TG 14:0_36:3

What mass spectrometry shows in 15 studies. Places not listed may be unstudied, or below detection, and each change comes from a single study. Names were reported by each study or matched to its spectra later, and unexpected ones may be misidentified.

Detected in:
blood plasma (Homo sapiens)	4 studies
blood serum (Bos taurus)	1 study
blood serum (Homo sapiens)	1 study
umbilical cord blood plasma (Homo sapiens)	1 study
MCF-7 cells (Homo sapiens)	1 study
T-47D cells (Homo sapiens)	1 study
feces (Homo sapiens)	1 study
A549 cells (Homo sapiens)	1 study
bone marrow-derived macrophages (Mus musculus)	1 study
blood plasma (Mus musculus)	1 study
liver (Mus musculus)	1 study
white adipose tissue (Myotis lucifugus)	1 study
liver (Rattus norvegicus)	1 study

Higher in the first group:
long-chain triglyceride ketogenic diet vs control diet [plasma of mice bearing A375 human melanoma xenografts]: 2.8× (n=11)
LCT-MCT ketogenic diet vs control diet [plasma of mice bearing A375 human melanoma xenografts]: 2.2× (n=10)
long-chain triglyceride ketogenic diet vs control diet [plasma of mice bearing WM3000 human melanoma xenografts]: 5.3× (n=12)
LCT-MCT ketogenic diet vs control diet [plasma of mice bearing WM3000 human melanoma xenografts]: 4.6× (n=12)
long-chain triglyceride ketogenic diet vs control diet [plasma of mice bearing WM47 human melanoma xenografts]: 3.3× (n=7)
TLR2 ligand (48 h) vs no ligand, both preloaded with acetylated LDL [bone marrow-derived macrophages from male C57BL/6J mice]: 2.2× (n=4)
TLR3 ligand (48 h) vs no ligand, both preloaded with acetylated LDL [bone marrow-derived macrophages from male C57BL/6J mice]: 5.9× (n=4)
TLR4 ligand (48 h) vs no ligand, both preloaded with acetylated LDL [bone marrow-derived macrophages from male C57BL/6J mice]: 13× (n=4)
TLR7 ligand (48 h) vs no ligand, both preloaded with acetylated LDL [bone marrow-derived macrophages from male C57BL/6J mice]: 11× (n=4)
TLR9 ligand (48 h) vs no ligand, both preloaded with acetylated LDL [bone marrow-derived macrophages from male C57BL/6J mice]: 3.2× (n=4)
TLR3 ligand (24 h) vs untreated [bone marrow-derived macrophages differentiated in culture from C57BL/6J mice]: 3.5× (n=4)
TLR4 ligand (24 h) vs untreated [bone marrow-derived macrophages differentiated in culture from C57BL/6J mice]: 2.2× (n=4)
TLR9 ligand (24 h) vs untreated [bone marrow-derived macrophages differentiated in culture from C57BL/6J mice]: 1.7× (n=4)
giredestrant (7 days) vs DMSO [human MCF-7 breast cancer cells]: 1.7× (n=4)
giredestrant (1 nM, 7 days) vs DMSO [human MCF-7 breast cancer cells]: 2× (n=4)
giredestrant plus palbociclib (7 days) vs DMSO [human MCF-7 breast cancer cells]: 4.2× (n=4)